Human plasma lipids during COVID-19 compared with before diagnosis (positive-mode LC-MS)

Plasma drawn within 28 days of a positive SARS-CoV-2 test is compared with plasma drawn before diagnosis, from people in a hospital biobank cohort. Lipids and other late-eluting compounds were measured by untargeted LC-MS/MS. The groups mostly consist of different individuals.

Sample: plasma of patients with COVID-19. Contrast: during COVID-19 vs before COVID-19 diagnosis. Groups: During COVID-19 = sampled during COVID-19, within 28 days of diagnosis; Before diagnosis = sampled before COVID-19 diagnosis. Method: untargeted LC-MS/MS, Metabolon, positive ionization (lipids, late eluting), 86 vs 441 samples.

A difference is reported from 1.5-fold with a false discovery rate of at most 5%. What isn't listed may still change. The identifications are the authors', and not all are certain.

Of 195 compounds tested, 1 was higher and 8 lower in “During COVID-19” than in “Before diagnosis”.

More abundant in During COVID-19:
* Arachidonoyl ethanolamide; 2-fold

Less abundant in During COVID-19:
* Dihomo-linolenoylcholine; 1.9-fold
* Linoleoylcholine (tentative); 1.6-fold
* PC 18:2/20:4 (tentative); 1.6-fold
* Eicosapentaenoylcholine; 1.6-fold
* Stearoylcholine (tentative); 1.6-fold
* Deoxycholic acid; 1.5-fold
* PC 18:2/18:3 (tentative); 1.5-fold
* PC 14:0/20:4 (tentative); 1.5-fold

Several fatty acyl cholines and polyunsaturated phosphatidylcholines are lower during infection. The endocannabinoid arachidonoyl ethanolamide is higher. Hospitalization, diet and treatment may differ between the groups.